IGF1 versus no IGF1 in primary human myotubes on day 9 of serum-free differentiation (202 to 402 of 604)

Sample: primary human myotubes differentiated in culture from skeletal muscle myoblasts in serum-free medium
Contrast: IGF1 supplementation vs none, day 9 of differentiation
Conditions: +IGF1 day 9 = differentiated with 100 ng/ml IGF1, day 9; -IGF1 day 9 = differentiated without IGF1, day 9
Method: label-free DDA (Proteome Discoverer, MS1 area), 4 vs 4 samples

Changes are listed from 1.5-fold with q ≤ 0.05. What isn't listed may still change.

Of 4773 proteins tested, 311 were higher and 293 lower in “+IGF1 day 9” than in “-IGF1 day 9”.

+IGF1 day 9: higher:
Plexin-B2 (PLXNB2): 2.3x, q=0.009; D-glutamate cyclase, mitochondrial (DGLUCY): 2.3x, q=0.01; Mitogen-activated protein kinase kinase kinase 4 (MAP3K4): 2.3x, q=0.04; Optineurin (OPTN): 2.3x, q=0.02; Myocyte-specific enhancer factor 2C (MEF2C): 2.3x, q=0.03; Mitochondrial outer membrane protein SLC25A46 (SLC25A46): 2.3x, q=0.01; SPARC (SPARC): 2.3x, q=0.008; Threonine--tRNA ligase, mitochondrial (TARS2): 2.3x, q=0.01; Coronin-6 (CORO6): 2.2x, q=0.009; Ankyrin repeat domain-containing protein 1 (ANKRD1): 2.2x, q=0.03; Beta-enolase (ENO3): 2.2x, q=0.008; Serine/threonine-protein kinase DCLK1 (DCLK1): 2.2x, q=0.009; CapZ-interacting protein (RCSD1): 2.2x, q=0.01; RNA-binding protein 24 (RBM24): 2.2x, q=0.01; Myosin-7 (MYH7): 2.2x, q=0.04; Peptidyl-prolyl cis-trans isomerase FKBP14 (FKBP14): 2.2x, q=0.03; Bis(5'-adenosyl)-triphosphatase ENPP4 (ENPP4): 2.2x, q=0.03; ATP-dependent 6-phosphofructokinase, muscle type (PFKM): 2.2x, q=0.005; Creatine kinase M-type (CKM): 2.2x, q=0.01; ATP-dependent RNA helicase DHX29 (DHX29): 2.2x, q=0.01; Threonine--tRNA ligase 2, cytoplasmic (TARS3): 2.1x, q=0.03; E3 ubiquitin-protein ligase HECTD3 (HECTD3): 2.1x, q=0.03.
Kelch-like protein 22 (KLHL22): 2.1x, q=0.05; TRAF-type zinc finger domain-containing protein 1 (TRAFD1): 2.1x, q=0.02; Collagen alpha-1(IV) chain (COL4A1): 2.1x, q=0.006; Tyrosine-protein phosphatase non-receptor type 12 (PTPN12): 2.1x, q=0.02; LIM and calponin homology domains-containing protein 1 (LIMCH1): 2.1x, q=0.02; Palmitoyl-protein thioesterase 1 (PPT1): 2.1x, q=0.005; Cell adhesion molecule 2 (CADM2): 2.1x, q=0.03; Peptidyl-prolyl cis-trans isomerase FKBP1A (FKBP1A): 2.1x, q=0.05; GrpE protein homolog 1, mitochondrial (GRPEL1): 2.1x, q=0.02; CD276 antigen (CD276): 2x, q=0.02; ELAV-like protein 2 (ELAVL2): 2x, q=0.01; Serine/threonine-protein kinase DCLK2 (DCLK2): 2x, q=0.04; Uncharacterized protein C1orf198 (C1orf198): 2x, q=0.03; 26S proteasome non-ATPase regulatory subunit 1 (PSMD1): 2x, q=0.006; Synaptopodin 2-like protein (SYNPO2L): 2x, q=0.01; Small ribosomal subunit protein uS14m (MRPS14): 2x, q=0.01; Iron-sulfur clusters transporter ABCB7, mitochondrial (ABCB7): 2x, q=0.05; Protein O-glucosyltransferase 2 (POGLUT2): 2x, q=0.02; Serine/threonine-protein phosphatase 6 regulatory ankyrin repeat subunit B (ANKRD44): 2x, q=0.01; Fatty acid-binding protein, heart (FABP3): 2x, q=0.01; Prolyl endopeptidase-like (PREPL): 2x, q=0.005; Endoplasmic reticulum metallopeptidase 1 (ERMP1): 2x, q=0.04.
Long-chain-fatty-acid--CoA ligase 1 (ACSL1): 2x, q=0.005; cGMP-dependent 3',5'-cyclic phosphodiesterase (PDE2A): 2x, q=0.05; Sarcoplasmic/endoplasmic reticulum calcium ATPase 1 (ATP2A1): 2x, q=0.01; NADH dehydrogenase [ubiquinone] iron-sulfur protein 8, mitochondrial (NDUFS8): 2x, q=0.02; Small ribosomal subunit protein eS27 (RPS27): 2x, q=0.005; Small conductance calcium-activated potassium channel protein 3 (KCNN3): 1.9x, q=0.04; GMP reductase 1 (GMPR): 1.9x, q=0.01; Intercellular adhesion molecule 1 (ICAM1): 1.9x, q=0.04; Myosin regulatory light polypeptide 9 (MYL9): 1.9x, q=0.02; Calcium uptake protein 1, mitochondrial (MICU1): 1.9x, q=0.007; NADH-ubiquinone oxidoreductase chain 4 (MT-ND4): 1.9x, q=0.01; Calcineurin B homologous protein 1 (CHP1): 1.9x, q=0.02; Stromal interaction molecule 1 (STIM1): 1.9x, q=0.008; Alpha-crystallin B chain (CRYAB): 1.9x, q=0.005; WD repeat-containing protein 36 (WDR36): 1.9x, q=0.02; Armadillo repeat-containing protein 6 (ARMC6): 1.9x, q=0.02; Dual specificity tyrosine-phosphorylation-regulated kinase 1A (DYRK1A): 1.9x, q=0.01; EH domain-binding protein 1-like protein 1 (EHBP1L1): 1.9x, q=0.009; E3 ubiquitin-protein ligase TRIM38 (TRIM38): 1.9x, q=0.03; Aminoacyl tRNA synthase complex-interacting multifunctional protein 2 (AIMP2): 1.9x, q=0.02; H(+)/Cl(-) exchange transporter 5 (CLCN5): 1.9x, q=0.01; RuvB-like 1 (RUVBL1): 1.9x, q=0.02.
Adenosine 5'-monophosphoramidase HINT1 (HINT1): 1.9x, q=0.009; Calcium uptake protein 2, mitochondrial (MICU2): 1.9x, q=0.009; H(+)/Cl(-) exchange transporter 7 (CLCN7): 1.9x, q=0.02; Ubiquitin-ribosomal protein eS31 fusion protein (RPS27A): 1.8x, q=0.008; Ubiquitin thioesterase otulin (OTULIN): 1.8x, q=0.03; Proline-rich basic protein 1 (PROB1): 1.8x, q=0.04; Troponin T, slow skeletal muscle (TNNT1): 1.8x, q=0.006; Cytochrome c oxidase assembly factor 3 homolog, mitochondrial (COA3): 1.8x, q=0.005; Pre-B-cell leukemia transcription factor-interacting protein 1 (PBXIP1): 1.8x, q=0.006; Cathepsin D (CTSD): 1.8x, q=0.009; Mitochondrial import inner membrane translocase subunit Tim21 (TIMM21): 1.8x, q=0.04; Leucine-rich repeat neuronal protein 1 (LRRN1): 1.8x, q=0.03; Syntaxin-binding protein 6 (STXBP6): 1.8x, q=0.01; 1-acyl-sn-glycerol-3-phosphate acyltransferase delta (AGPAT4): 1.8x, q=0.02; Protein TANC1 (TANC1): 1.8x, q=0.05; 2-methoxy-6-polyprenyl-1,4-benzoquinol methylase, mitochondrial (COQ5): 1.8x, q=0.005; Sialate O-acetylesterase (SIAE): 1.8x, q=0.04; Adenosine 5'-monophosphoramidase HINT3 (HINT3): 1.8x, q=0.03; Mortality factor 4-like protein 2 (MORF4L2): 1.8x, q=0.01; PDZ and LIM domain protein 3 (PDLIM3): 1.8x, q=0.01; Periostin (POSTN): 1.8x, q=0.04; Voltage-dependent L-type calcium channel subunit beta-1 (CACNB1): 1.8x, q=0.02.
Extracellular sulfatase Sulf-1 (SULF1): 1.8x, q=0.04; Profilin-2 (PFN2): 1.8x, q=0.005; Collagen alpha-2(IV) chain (COL4A2): 1.8x, q=0.04; Myc box-dependent-interacting protein 1 (BIN1): 1.7x, q=0.01; Girdin (CCDC88A): 1.7x, q=0.01; Obscurin (OBSCN): 1.7x, q=0.01; Centrosomal protein of 170 kDa (CEP170): 1.7x, q=0.02; Poly(A) RNA polymerase, mitochondrial (MTPAP): 1.7x, q=0.04; Small ribosomal subunit protein mS37 (CHCHD1): 1.7x, q=0.01; Guanidinoacetate N-methyltransferase (GAMT): 1.7x, q=0.01; Parkinson disease protein 7 (PARK7): 1.7x, q=0.01; Sodium-dependent phosphate transporter 2 (SLC20A2): 1.7x, q=0.02.

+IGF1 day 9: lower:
Exosome complex component RRP42 (EXOSC7): 2.1x, q=0.006; Caveolin-3 (CAV3): 2.1x, q=0.008; E3 ubiquitin-protein ligase MIB1 (MIB1): 2.1x, q=0.01; Tumor necrosis factor receptor superfamily member 16 (NGFR): 2.1x, q=0.005; CCR4-NOT transcription complex subunit 7 (CNOT7): 2.1x, q=0.008; Peroxisomal acyl-coenzyme A oxidase 3 (ACOX3): 2.1x, q=0.005; Transmembrane protein 256 (TMEM256): 2.1x, q=0.03; Protein SCAF11 (SCAF11): 2.1x, q=0.04; Arf-GAP with GTPase, ANK repeat and PH domain-containing protein 3 (AGAP3): 2.1x, q=0.02; Choline transporter-like protein 1 (SLC44A1): 2.1x, q=0.02; Lysophosphatidic acid receptor 1 (LPAR1): 2.1x, q=0.02; NEDD8-activating enzyme E1 regulatory subunit (NAE1): 2x, q=0.005; PRKC apoptosis WT1 regulator protein (PAWR): 2x, q=0.007; Centrin-2 (CETN2): 2x, q=0.04; Acetoacetyl-CoA synthetase (AACS): 2x, q=0.05; SUMO-conjugating enzyme UBC9 (UBE2I): 2x, q=0.006; Retinoblastoma-binding protein 5 (RBBP5): 2x, q=0.007; UBX domain-containing protein 7 (UBXN7): 2x, q=0.02; Ferritin heavy chain (FTH1): 2x, q=0.007; Aldehyde dehydrogenase, mitochondrial (ALDH2): 2x, q=0.05; Core histone macro-H2A.1 (MACROH2A1): 2x, q=0.005; Nicotinamide/nicotinic acid mononucleotide adenylyltransferase 1 (NMNAT1): 2x, q=0.03; S1 RNA-binding domain-containing protein 1 (SRBD1): 2x, q=0.03; Ras-related protein R-Ras2 (RRAS2): 2x, q=0.009; 3 beta-hydroxysteroid dehydrogenase type 7 (HSD3B7): 2x, q=0.02; Inactive tyrosine-protein kinase PEAK1 (PEAK1): 2x, q=0.01; Histone deacetylase 4 (HDAC4): 2x, q=0.005.
N(G),N(G)-dimethylarginine dimethylaminohydrolase 1 (DDAH1): 1.9x, q=0.01; ATP-dependent RNA helicase DDX24 (DDX24): 1.9x, q=0.01; TRIO and F-actin-binding protein (TRIOBP): 1.9x, q=0.01; Decorin (DCN): 1.9x, q=0.005; ATPase WRNIP1 (WRNIP1): 1.9x, q=0.04; Amidophosphoribosyltransferase (PPAT): 1.9x, q=0.05; Paralemmin-1 (PALM): 1.9x, q=0.03; High mobility group protein B2 (HMGB2): 1.9x, q=0.005; SR-related and CTD-associated factor 4 (SCAF4): 1.9x, q=0.03; Prostaglandin E synthase (PTGES): 1.9x, q=0.005; Cadherin-13 (CDH13): 1.9x, q=0.005; MICOS complex subunit MIC27 (APOOL): 1.9x, q=0.005; Serine/threonine-protein kinase N2 (PKN2): 1.9x, q=0.02; Runt-related transcription factor 1 (RUNX1): 1.9x, q=0.007; Myosin light chain kinase, smooth muscle (MYLK): 1.9x, q=0.03; Superoxide dismutase [Mn], mitochondrial (SOD2): 1.9x, q=0.02; Histone H2A.V (H2AZ2): 1.9x, q=0.005; High mobility group protein HMG-I/HMG-Y (HMGA1): 1.9x, q=0.005; Sulfide:quinone oxidoreductase, mitochondrial (SQOR): 1.9x, q=0.005; WD repeat-containing protein 5 (WDR5): 1.9x, q=0.04; Lamina-associated polypeptide 2, isoforms beta/gamma (TMPO): 1.9x, q=0.005; Nuclear transcription factor Y subunit gamma (NFYC): 1.9x, q=0.05; Protein DEK (DEK): 1.9x, q=0.005; Endoplasmic reticulum resident protein 44 (ERP44): 1.9x, q=0.01; 60S ribosome subunit biogenesis protein NIP7 homolog (NIP7): 1.9x, q=0.04; Choline transporter-like protein 2 (SLC44A2): 1.9x, q=0.01; Phospholysine phosphohistidine inorganic pyrophosphate phosphatase (LHPP): 1.8x, q=0.01.
E3 ubiquitin-protein ligase BRE1A (RNF20): 1.8x, q=0.02; DNA-directed RNA polymerase II subunit RPB3 (POLR2C): 1.8x, q=0.01; Histone H1.4 (H1-4): 1.8x, q=0.005; Purine nucleoside phosphorylase LACC1 (LACC1): 1.8x, q=0.02; Histone H2B type 2-F (H2BC18): 1.8x, q=0.005; Neprilysin (MME): 1.8x, q=0.02; Double-stranded RNA-specific adenosine deaminase (ADAR): 1.8x, q=0.02; Major facilitator superfamily domain-containing protein 10 (MFSD10): 1.8x, q=0.005; Plasma membrane calcium-transporting ATPase 4 (ATP2B4): 1.8x, q=0.02; Protein tyrosine phosphatase type IVA 1 (PTP4A1): 1.8x, q=0.009; Unconventional myosin-Id (MYO1D): 1.8x, q=0.02; Protein SON (SON): 1.8x, q=0.02; Latexin (LXN): 1.8x, q=0.03; DBIRD complex subunit ZNF326 (ZNF326): 1.8x, q=0.04; KN motif and ankyrin repeat domain-containing protein 2 (KANK2): 1.8x, q=0.005; Hippocalcin-like protein 1 (HPCAL1): 1.8x, q=0.009; Mitochondrial import inner membrane translocase subunit Tim17-B (TIMM17B): 1.8x, q=0.01; Protein lin-7 homolog C (LIN7C): 1.8x, q=0.005; Sodium/potassium-transporting ATPase subunit beta-1 (ATP1B1): 1.8x, q=0.03; Histone H1.2 (H1-2): 1.8x, q=0.005; Lethal(2) giant larvae protein homolog 1 (LLGL1): 1.8x, q=0.02; Myosin-4 (MYH4): 1.7x, q=0.01; CD44 antigen (CD44): 1.7x, q=0.005; Pre-mRNA-splicing factor 38A (PRPF38A): 1.7x, q=0.02; Cullin-7 (CUL7): 1.7x, q=0.02; Prostacyclin synthase (PTGIS): 1.7x, q=0.005; Vacuolar ATPase assembly integral membrane protein VMA21 (VMA21): 1.7x, q=0.01.
Guanine nucleotide-binding protein G(I)/G(S)/G(O) subunit gamma-12 (GNG12): 1.7x, q=0.01; ADP-ribosylation factor 6 (ARF6): 1.7x, q=0.01; Plasma alpha-L-fucosidase (FUCA2): 1.7x, q=0.02; 72 kDa type IV collagenase (MMP2): 1.7x, q=0.01; Nucleolar complex protein 3 homolog (NOC3L): 1.7x, q=0.05; Spectrin beta chain, non-erythrocytic 2 (SPTBN2): 1.7x, q=0.01; Caveolin-2 (CAV2): 1.7x, q=0.01; Protocadherin Fat 1 (FAT1): 1.7x, q=0.01; CD59 glycoprotein (CD59): 1.7x, q=0.01; Heme oxygenase 1 (HMOX1): 1.7x, q=0.005; Sister chromatid cohesion protein PDS5 homolog B (PDS5B): 1.7x, q=0.02; Dipeptidyl peptidase 1 (CTSC): 1.7x, q=0.009; Protein XRP2 (RP2): 1.7x, q=0.01; Nectin-2 (NECTIN2): 1.7x, q=0.009; Transcription elongation factor A protein 1 (TCEA1): 1.7x, q=0.03; E3 ubiquitin-protein ligase TTC3 (TTC3): 1.7x, q=0.007; Probable rRNA-processing protein EBP2 (EBNA1BP2): 1.7x, q=0.02; Myb-binding protein 1A (MYBBP1A): 1.7x, q=0.008; Serine/threonine-protein kinase 25 (STK25): 1.7x, q=0.03; Extracellular matrix protein 1 (ECM1): 1.7x, q=0.04.